Title: Glycine max LOC100808941 (Uncharacterized protein) [I1NAI0]

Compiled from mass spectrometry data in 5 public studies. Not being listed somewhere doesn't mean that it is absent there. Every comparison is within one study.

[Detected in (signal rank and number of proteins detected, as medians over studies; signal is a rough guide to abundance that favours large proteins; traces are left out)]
- seed | no. 160 of 3500 (1 study)
- tempeh (microbial community with Glycine max) | no. 140 of 1100 (1 study)
- soy milk | no. 76 of 160 (1 study)
- alternative protein food | no. 470 of 4300 (1 study)
- tofu | no. 800 of 1300 (1 study)
- radicle | no. 1800 of 3100 (1 study)

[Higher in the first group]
- radicles of germinating soybean seeds; 50 mM CaCl2 vs water: 2.3× (n=3)